## Anionic lipids and gangliosides in calcific versus mildly diseased tricuspid aortic valve tissue from women with aortic stenosis

Tricuspid aortic valves removed from women undergoing valve replacement for severe aortic stenosis were dissected under a stereomicroscope into mildly diseased, fibrotic and calcific pieces. This comparison sets the calcific pieces against the mildly diseased ones. The lipids were measured by targeted negative-mode LC-MS, which covers anionic classes such as phosphatidylserines, phosphatidylinositols, phosphatidylglycerols, cardiolipins, their lyso forms and GM3 gangliosides. The mildly diseased tissue comes from diseased valves and is not healthy valve.

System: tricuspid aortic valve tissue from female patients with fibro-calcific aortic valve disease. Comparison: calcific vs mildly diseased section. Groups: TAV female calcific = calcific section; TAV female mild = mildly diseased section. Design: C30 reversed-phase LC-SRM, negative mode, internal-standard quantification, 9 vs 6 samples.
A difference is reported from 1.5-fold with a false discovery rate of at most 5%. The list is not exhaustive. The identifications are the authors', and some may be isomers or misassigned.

Of 64 compounds compared, 16 were higher and 5 lower in “TAV female calcific” than in “TAV female mild”.

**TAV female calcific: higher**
Name	Factor
GM3 34:2;O2	5.2×
GM3 36:2;O2	3.8×
GM3 34:0;O2	3.7×
LPI 18:1	3×
GM3 18:1;O2/16:0	2.7×
GM3 38:2;O2	2.4×
GM3 40:2;O2	2.3×
PI 17:0_18:2	2.3×
LPI 20:4	2.2×
GM3 18:1;O2/18:0	2.1×
PI 16:0_22:6	2×
PG 18:2_22:6	2×
PI 16:0_16:1	1.9×
GM3 42:2;O2	1.9×
PI 18:0_22:6	1.7×
PG 18:1_22:6	1.7×

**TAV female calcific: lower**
Name	Factor
PS 18:1_20:1	2.5×
PS 18:1_22:1	2.3×
LPS 18:1	2.2×
PS 18:0_22:5	1.7×
PS 18:0_20:4	1.7×

GM3 gangliosides make up half of the increases, reaching about 5-fold for GM3 34:2;O2, alongside several phosphatidylinositols and the lysophosphatidylinositols LPI 18:1 and LPI 20:4. Every decrease is a phosphatidylserine or lysophosphatidylserine, which fits a loss of serine phospholipids as the tissue calcifies. Because the sections are pieces of whole diseased valves, differences in cell content between regions may contribute.